== DPH6, diphthamine biosynthesis 6, Equus caballus ==

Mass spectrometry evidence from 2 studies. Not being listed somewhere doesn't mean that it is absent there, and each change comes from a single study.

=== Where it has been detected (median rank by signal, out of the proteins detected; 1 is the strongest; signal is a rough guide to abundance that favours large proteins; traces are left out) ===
* left ventricle; #1000 of 3600 (2 studies, 510 to 1600)
* left atrium; #1200 of 3800 (2 studies, 610 to 1800)
* right atrium; #1300 of 3900 (2 studies, 840 to 1700)
* right ventricle; #1800 of 4600 (1 study)